Title: NRAS (GTPase NRas), Gallus gallus

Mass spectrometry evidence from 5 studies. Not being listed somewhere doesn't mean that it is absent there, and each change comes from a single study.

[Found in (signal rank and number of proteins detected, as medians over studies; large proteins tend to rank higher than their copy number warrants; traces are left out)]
  liver | no. 1400 of 5300 (1 study)
  bursa of Fabricius (Gallus gallus with Reticuloendotheliosis virus) | no. 1900 of 5600 (1 study)
  brain | no. 2500 of 6300 (1 study)
  midbrain | no. 3200 of 5800 (1 study)

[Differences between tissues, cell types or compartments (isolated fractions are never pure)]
  migrasomes (collagen) vs cell body, in Gallus gallus embryo cells: 2.6-fold higher (n=3)